**C06A12.3 (GSKIP domain-containing protein) in Caenorhabditis elegans**

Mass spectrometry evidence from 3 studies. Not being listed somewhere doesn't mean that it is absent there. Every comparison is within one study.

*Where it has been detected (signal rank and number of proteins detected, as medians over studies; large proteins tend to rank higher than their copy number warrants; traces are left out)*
dauer larva; no. 2100 of 3100 (1 study)

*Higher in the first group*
whole L1 larvae of Caenorhabditis elegans lin-52(n771) mutants | UV-B (60 mJ/cm2, 6 h) vs mock treatment | 1.7× (n=5)
soluble fraction of lysate from non-synchronized hsp-17 deletion Caenorhabditis elegans heated at 37 °C | added Sip1 vs no added chaperone | 1.6× (n=4)

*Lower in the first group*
whole daf-2(e1370) mutant Caenorhabditis elegans larvae | L3 larvae (exiting dauer) vs dauer larvae | quantified only in dauer (n=3)